## RAC2 (Ras-related C3 botulinum toxin substrate 2 (rho family, small GTP binding protein Rac2)), Gallus gallus

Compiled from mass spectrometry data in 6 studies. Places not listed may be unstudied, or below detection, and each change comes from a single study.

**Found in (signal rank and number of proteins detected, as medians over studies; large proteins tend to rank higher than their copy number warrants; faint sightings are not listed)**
bursa of Fabricius (Gallus gallus with Reticuloendotheliosis virus) [no. 670 of 5600 (1 study)]
DT40 cells [no. 1000 of 5100 (2 studies)]
liver [no. 2500 of 5300 (1 study)]
brain [no. 3100 of 6300 (1 study)]

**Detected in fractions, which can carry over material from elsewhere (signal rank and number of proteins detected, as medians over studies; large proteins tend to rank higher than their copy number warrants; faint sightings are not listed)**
DT40 cells, chromatin [no. 840 of 5700 (1 study)]

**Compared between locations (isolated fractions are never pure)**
Gallus gallus embryo cells; migrasomes (collagen) vs cell body: 2.2× higher (n=3)
Gallus gallus embryo cells; migrasomes (trypsin) vs cell body: 2.2× higher (n=2)